**LOC101263049 Peptidyl-prolyl cis-trans isomerase in Solanum lycopersicum**

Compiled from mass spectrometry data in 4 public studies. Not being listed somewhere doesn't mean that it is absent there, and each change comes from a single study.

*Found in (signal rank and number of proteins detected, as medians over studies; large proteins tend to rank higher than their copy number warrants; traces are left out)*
  leaf	no. 160 of 2100 (1 study)
  stamen	no. 470 of 2100 (1 study)

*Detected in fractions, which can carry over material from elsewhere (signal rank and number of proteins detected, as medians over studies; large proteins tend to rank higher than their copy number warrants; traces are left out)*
  phloem exudate	no. 95 of 1900 (1 study)
  leaf, apoplast	no. 61 of 520 (1 study)